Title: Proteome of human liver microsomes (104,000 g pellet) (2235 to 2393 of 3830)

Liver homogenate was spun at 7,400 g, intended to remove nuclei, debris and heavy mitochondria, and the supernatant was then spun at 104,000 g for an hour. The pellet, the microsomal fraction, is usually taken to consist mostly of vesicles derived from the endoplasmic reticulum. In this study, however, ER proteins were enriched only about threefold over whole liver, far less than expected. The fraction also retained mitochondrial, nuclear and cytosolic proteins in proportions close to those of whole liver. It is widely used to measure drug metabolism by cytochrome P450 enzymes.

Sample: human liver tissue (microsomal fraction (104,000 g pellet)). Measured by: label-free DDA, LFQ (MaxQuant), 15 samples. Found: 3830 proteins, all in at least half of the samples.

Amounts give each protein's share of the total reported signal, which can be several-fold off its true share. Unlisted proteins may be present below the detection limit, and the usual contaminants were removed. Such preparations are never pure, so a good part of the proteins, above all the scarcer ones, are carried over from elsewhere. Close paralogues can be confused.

  NPTN – Neuroplastin: 22 ppm, usual location: cell membrane and postsynaptic density
  TIMMDC1 – Complex I assembly factor TIMMDC1, mitochondrial: 22 ppm, usual location: mitochondrion
  CORO7 – Coronin-7: 22 ppm, usual location: Golgi and cytoplasmic vesicle
  PTPN1 – Tyrosine-protein phosphatase non-receptor type 1: 22 ppm, usual location: endoplasmic reticulum
  SLC25A46 – Mitochondrial outer membrane protein SLC25A46: 22 ppm, usual location: mitochondrion
  CUTA – Protein CutA: 22 ppm, found in 13 of 15
  TMEM222 – Transmembrane protein 222: 22 ppm, usual location: membrane and cell projection
  NUCKS1 – Nuclear ubiquitous casein and cyclin-dependent kinase substrate 1: 22 ppm, found in 14 of 15, usual location: nucleus and chromosome
  NAA50 – N-alpha-acetyltransferase 50: 22 ppm, usual location: cytoplasm and nucleus
  ACP1 – Low molecular weight phosphotyrosine protein phosphatase: 22 ppm, usual location: cytoplasm
  ITGAL – Integrin alpha-L: 22 ppm, usual location: cell membrane
  ACOX3 – Peroxisomal acyl-coenzyme A oxidase 3: 21 ppm, usual location: peroxisome
  SIRT5 – NAD-dependent protein deacylase sirtuin-5, mitochondrial: 21 ppm, usual location: mitochondrion and cytoplasm
  DPP7 – Dipeptidyl peptidase 2: 21 ppm, usual location: lysosome and cytoplasmic vesicle
  RAP1A – Ras-related protein Rap-1A: 21 ppm, found in 14 of 15, usual location: cell membrane and cytoplasm
  COBLL1 – Cordon-bleu protein-like 1: 21 ppm
  DARS2 – Aspartate--tRNA ligase, mitochondrial: 21 ppm, usual location: mitochondrion
  UBE2G2 – Ubiquitin-conjugating enzyme E2 G2: 21 ppm, usual location: endoplasmic reticulum and lipid droplet
  ACBD4 – Acyl-CoA-binding domain-containing protein 4: 21 ppm
  ITSN1 – Intersectin-1: 21 ppm, usual location: endomembrane system and synapse
  HPN – Serine protease hepsin: 21 ppm, usual location: cell membrane and apical cell membrane
  DNAJC10 – DnaJ homolog subfamily C member 10: 21 ppm, usual location: endoplasmic reticulum
  ALG8 – Dolichyl pyrophosphate Glc1Man9GlcNAc2 alpha-1,3-glucosyltransferase: 21 ppm, usual location: endoplasmic reticulum
  UGT3A1 – UDP-glucuronosyltransferase 3A1: 21 ppm, usual location: membrane
  FAM91A1 – Protein FAM91A1: 21 ppm, usual location: Golgi and cytoplasmic vesicle
  GIT1 – ARF GTPase-activating protein GIT1: 21 ppm, found in 14 of 15, usual location: cytoplasm and synapse
  DERL2 – Derlin-2: 21 ppm, usual location: endoplasmic reticulum
  LBP – Lipopolysaccharide-binding protein: 21 ppm, usual location: secreted and cytoplasmic granule membrane
  PIGS – GPI-anchor transamidase component PIGS: 21 ppm, usual location: endoplasmic reticulum
  TRIM56 – E3 ubiquitin-protein ligase TRIM56: 21 ppm, usual location: cytoplasm
  COQ7 – NADPH-dependent 3-demethoxyubiquinone 3-hydroxylase, mitochondrial: 21 ppm, usual location: mitochondrion and nucleus
  DUSP23 – Dual specificity protein phosphatase 23: 21 ppm, usual location: cytoplasm and cytosol
  ABI1 – Abl interactor 1: 21 ppm, usual location: cytoplasm and nucleus
  SNRPA – U1 small nuclear ribonucleoprotein A: 21 ppm, usual location: nucleus
  NECTIN2 – Nectin-2: 21 ppm, usual location: cell membrane
  COMMD4 – COMM domain-containing protein 4: 21 ppm, usual location: cytoplasm and nucleus
  VPS26C – Vacuolar protein sorting-associated protein 26C: 21 ppm, usual location: endosome
  HEBP2 – Heme-binding protein 2: 21 ppm, usual location: cytoplasm and mitochondrion
  DMXL1 – DmX-like protein 1: 21 ppm, found in 9 of 15
  ALG14 – UDP-N-acetylglucosamine transferase subunit ALG14: 21 ppm, usual location: endoplasmic reticulum
  MRPS34 – Small ribosomal subunit protein mS34: 21 ppm, usual location: mitochondrion
  MTRES1 – Mitochondrial transcription rescue factor 1: 21 ppm, usual location: mitochondrion
  ARPC5L – Actin-related protein 2/3 complex subunit 5-like protein: 21 ppm, usual location: cytoplasm and cytoskeleton
  SHPK – Sedoheptulokinase: 21 ppm, usual location: cytoplasm
  NME3 – Nucleoside diphosphate kinase 3: 21 ppm, usual location: mitochondrion and cytoplasm
  SLC6A12 – Sodium- and chloride-dependent betaine transporter: 21 ppm, usual location: basolateral cell membrane and cell membrane
  LCLAT1 – Lysocardiolipin acyltransferase 1: 21 ppm, usual location: endoplasmic reticulum
  API5 – Apoptosis inhibitor 5: 21 ppm, usual location: nucleus and cytoplasm
  LONP2 – Lon protease homolog 2, peroxisomal: 20 ppm, usual location: peroxisome
  U2AF1 – Splicing factor U2AF 35 kDa subunit: 20 ppm, found in 14 of 15, usual location: nucleus
  CTSH – Pro-cathepsin H: 20 ppm, usual location: lysosome
  HLA-DQA1 – HLA class II histocompatibility antigen, DQ alpha 1 chain: 20 ppm, usual location: cell membrane and endoplasmic reticulum
  GMPPB – Mannose-1-phosphate guanylyltransferase catalytic subunit beta: 20 ppm, usual location: cytoplasm
  MAN2B1 – Lysosomal alpha-mannosidase: 20 ppm, usual location: lysosome
  ACTR1B – Beta-centractin: 20 ppm, usual location: cytoplasm and cytoskeleton
  NUMB – Protein numb homolog: 20 ppm, usual location: cell membrane and endosome membrane
  PAK2 – Serine/threonine-protein kinase PAK 2: 20 ppm, usual location: cytoplasm and nucleus
  DBNL – Drebrin-like protein: 20 ppm, usual location: cytoplasm and cytoskeleton
  GORASP2 – Golgi reassembly-stacking protein 2: 20 ppm, usual location: Golgi and endoplasmic reticulum
  CHMP2A – Charged multivesicular body protein 2a: 20 ppm, usual location: late endosome membrane and nucleus
  GLTPD2 – Glycolipid transfer protein domain-containing protein 2: 20 ppm
  USP10 – Ubiquitin carboxyl-terminal hydrolase 10: 20 ppm, usual location: cytoplasm and nucleus
  DPP9 – Dipeptidyl peptidase 9: 20 ppm, usual location: cytoplasm and cytosol
  OSTF1 – Osteoclast-stimulating factor 1: 20 ppm, usual location: cytoplasm
  HIGD1A – HIG1 domain family member 1A, mitochondrial: 20 ppm, usual location: mitochondrion
  TMTC3 – Protein O-mannosyl-transferase TMTC3: 20 ppm, usual location: membrane and endoplasmic reticulum
  ANGPTL3 – Angiopoietin-related protein 3: 20 ppm, usual location: secreted and cell projection
  CYP3A7 – Cytochrome P450 3A7: 20 ppm, usual location: endoplasmic reticulum and microsome membrane
  AP3M1 – AP-3 complex subunit mu-1: 20 ppm, usual location: Golgi and cytoplasmic vesicle membrane
  AHCYL1 – S-adenosylhomocysteine hydrolase-like protein 1: 20 ppm, usual location: endoplasmic reticulum and cytoplasm
  B4GALT1 – Beta-1,4-galactosyltransferase 1: 20 ppm, usual location: Golgi and cell membrane
  ATP2B1 – Plasma membrane calcium-transporting ATPase 1: 20 ppm, usual location: cell membrane and basolateral cell membrane
  SLC44A2 – Choline transporter-like protein 2: 20 ppm, usual location: cell membrane and mitochondrion
  TOR1AIP1 – Torsin-1A-interacting protein 1: 20 ppm, usual location: nucleus
  TMEM63B – Mechanosensitive cation channel TMEM63B: 20 ppm, usual location: cell membrane and endoplasmic reticulum
  NCKAP1L – Nck-associated protein 1-like: 20 ppm, usual location: cell membrane and cytoplasm
  HNRNPH3 – Heterogeneous nuclear ribonucleoprotein H3: 20 ppm, usual location: nucleus
  FOLH1/FOLH1B – Glutamate carboxypeptidase 2: 20 ppm, usual location: cell membrane and cytoplasm
  MRPL39 – Large ribosomal subunit protein mL39: 20 ppm, usual location: mitochondrion
  IGHV4-59/IGHV4-61/IGHV4-34/… – Immunoglobulin heavy variable 4-59: 20 ppm, usual location: secreted and cell membrane
  SNX18 – Sorting nexin-18: 20 ppm, usual location: endomembrane system and endosome membrane
  WWOX – WW domain-containing oxidoreductase: 20 ppm, usual location: cytoplasm and nucleus
  EFHD1 – EF-hand domain-containing protein D1: 20 ppm, usual location: mitochondrion
  DCTN4 – Dynactin subunit 4: 20 ppm, found in 14 of 15, usual location: cytoplasm and cytoskeleton
  SKP1 – S-phase kinase-associated protein 1: 20 ppm
  XPNPEP2 – Xaa-Pro aminopeptidase 2: 20 ppm, found in 13 of 15, usual location: cell membrane
  SERPINB6 – Serpin B6: 20 ppm, usual location: cytoplasm
  DIP2B – Disco-interacting protein 2 homolog B: 20 ppm, usual location: cell projection and dendrite
  SMIM1 – Small integral membrane protein 1: 19 ppm, usual location: cell membrane
  YARS2 – Tyrosine--tRNA ligase, mitochondrial: 19 ppm, usual location: mitochondrion
  SLC22A3 – Solute carrier family 22 member 3: 19 ppm, usual location: cell membrane and apical cell membrane
  PDLIM1 – PDZ and LIM domain protein 1: 19 ppm, usual location: cytoplasm and cytoskeleton
  GNS – N-acetylglucosamine-6-sulfatase: 19 ppm, usual location: lysosome
  LUC7L3 – Luc7-like protein 3: 19 ppm, usual location: nucleus
  SCYL1 – N-terminal kinase-like protein: 19 ppm, usual location: cytoplasm and cytoskeleton
  CUL1 – Cullin-1: 19 ppm
  HINT2 – Adenosine 5'-monophosphoramidase HINT2: 19 ppm, usual location: mitochondrion
  EIF2B5 – Translation initiation factor eIF2B subunit epsilon: 19 ppm, usual location: cytoplasm and cytosol
  HSPA4 – Heat shock 70 kDa protein 4: 19 ppm, usual location: cytoplasm
  MAT2B – Methionine adenosyltransferase 2 subunit beta: 19 ppm
  LARP4 – La-related protein 4: 19 ppm, usual location: cytoplasm and stress granule
  DPY19L1 – Protein C-mannosyl-transferase DPY19L1: 19 ppm, usual location: endoplasmic reticulum
  SNRPG/SNRPGP15 – Small nuclear ribonucleoprotein G: 19 ppm, found in 12 of 15, usual location: cytoplasm and cytosol
  EMC10 – ER membrane protein complex subunit 10: 19 ppm, usual location: endoplasmic reticulum and secreted
  RAB9A – Ras-related protein Rab-9A: 19 ppm, usual location: cell membrane and endoplasmic reticulum
  CTSS – Cathepsin S: 19 ppm, usual location: lysosome and secreted
  RDH13 – Retinol dehydrogenase 13: 19 ppm, usual location: mitochondrion
  RHOB – Rho-related GTP-binding protein RhoB: 19 ppm, usual location: late endosome membrane and cell membrane
  MSR1 – Macrophage scavenger receptor types I and II: 19 ppm, usual location: membrane
  RCN2 – Reticulocalbin-2: 19 ppm, usual location: endoplasmic reticulum
  SF3B3 – Splicing factor 3B subunit 3: 19 ppm, usual location: nucleus
  LYPLA1 – Acyl-protein thioesterase 1: 19 ppm, usual location: cytoplasm and cell membrane
  DNAJC1 – DnaJ homolog subfamily C member 1: 19 ppm, usual location: endoplasmic reticulum and nucleus
  ATP6V0C – V-type proton ATPase 16 kDa proteolipid subunit c: 19 ppm, usual location: cytoplasmic vesicle and clathrin-coated vesicle membrane
  MAGOH/MAGOHB – Protein mago nashi homolog: 19 ppm, usual location: nucleus and cytoplasm
  GBA2 – Non-lysosomal glucosylceramidase: 19 ppm, usual location: endoplasmic reticulum and Golgi
  GSS – Glutathione synthetase: 19 ppm
  CAVIN3 – Caveolae-associated protein 3: 19 ppm, usual location: cytoplasm and membrane
  SNRPB/SNRPN – Small nuclear ribonucleoprotein-associated proteins B and B': 19 ppm, usual location: cytoplasm and cytosol
  SPNS1 – Protein spinster homolog 1: 19 ppm, usual location: lysosome and mitochondrion
  ATP6V1G1 – V-type proton ATPase subunit G 1: 19 ppm, usual location: apical cell membrane
  WBP2 – WW domain-binding protein 2: 19 ppm, usual location: cytoplasm and nucleus
  DHODH – Dihydroorotate dehydrogenase (quinone), mitochondrial: 19 ppm, usual location: mitochondrion
  MICOS13 – MICOS complex subunit MIC13: 19 ppm, usual location: mitochondrion
  LIN7C – Protein lin-7 homolog C: 19 ppm, usual location: cell membrane and basolateral cell membrane
  CUL4A – Cullin-4A: 19 ppm
  ACE – Angiotensin-converting enzyme: 19 ppm, usual location: cell membrane and cytoplasm
  SNAPIN – SNARE-associated protein Snapin: 19 ppm, usual location: membrane and cytoplasm
  YES1/FYN/SRC – Tyrosine-protein kinase Yes: 19 ppm, usual location: cell membrane and cytoplasm
  IDI1 – Isopentenyl-diphosphate Delta-isomerase 1: 19 ppm, usual location: peroxisome
  PEX5 – Peroxisomal targeting signal 1 receptor: 19 ppm, usual location: cytoplasm and cytosol
  SNRPD2 – Small nuclear ribonucleoprotein Sm D2: 19 ppm, usual location: cytoplasm and cytosol
  PSMG2 – Proteasome assembly chaperone 2: 19 ppm, found in 14 of 15, usual location: nucleus
  GIMAP4 – GTPase IMAP family member 4: 19 ppm, usual location: cytoplasm and cytosol
  CDC37 – Hsp90 co-chaperone Cdc37: 19 ppm, usual location: cytoplasm
  FKBP4 – Peptidyl-prolyl cis-trans isomerase FKBP4: 19 ppm, usual location: cytoplasm and cytosol
  GBP1 – Guanylate-binding protein 1: 19 ppm, usual location: cytoplasmic vesicle membrane and Golgi
  UBE2L3 – Ubiquitin-conjugating enzyme E2 L3: 19 ppm, usual location: nucleus and cytoplasm
  AMACR – Alpha-methylacyl-CoA racemase: 18 ppm, usual location: peroxisome and mitochondrion
  FLII – Protein flightless-1 homolog: 18 ppm, usual location: nucleus and cytoplasm
  LNPEP – Leucyl-cystinyl aminopeptidase: 18 ppm, usual location: cell membrane and secreted
  HSPA13 – Heat shock 70 kDa protein 13: 18 ppm, usual location: microsome and endoplasmic reticulum
  DHX30 – ATP-dependent RNA helicase DHX30: 18 ppm, usual location: cytoplasm and mitochondrion
  SEC14L4 – SEC14-like protein 4: 18 ppm
  RINT1 – RAD50-interacting protein 1: 18 ppm, usual location: cytoplasm and endoplasmic reticulum
  GART – Trifunctional purine biosynthetic protein adenosine-3: 18 ppm
  CADM1 – Cell adhesion molecule 1: 18 ppm, usual location: cell membrane and synapse
  NME1 – Nucleoside diphosphate kinase A: 18 ppm, usual location: cytoplasm and nucleus
  ADSS1 – Adenylosuccinate synthetase isozyme 1: 18 ppm, usual location: cytoplasm
  LGALS8 – Galectin-8: 18 ppm, usual location: cytoplasmic vesicle and cytoplasm
  RFT1 – Man(5)GlcNAc(2)-PP-dolichol translocation protein RFT1: 18 ppm, usual location: endoplasmic reticulum
  LSP1 – Lymphocyte-specific protein 1: 18 ppm, usual location: cell membrane
  BNIP1 – Vesicle transport protein SEC20: 18 ppm, usual location: endoplasmic reticulum and mitochondrion
  GPAA1 – GPI-anchor transamidase component GPAA1: 18 ppm, usual location: endoplasmic reticulum
  ZZEF1 – Zinc finger ZZ-type and EF-hand domain-containing protein 1: 18 ppm
  CDC5L – Cell division cycle 5-like protein: 18 ppm, usual location: nucleus and cytoplasm
  CREG1 – Protein CREG1: 18 ppm, usual location: secreted
  DNM1L – Dynamin-1-like protein: 18 ppm, usual location: cytoplasm and cytosol
  CAMK2B – Calcium/calmodulin-dependent protein kinase type II subunit beta: 18 ppm, found in 12 of 15, usual location: cytoplasm and cytoskeleton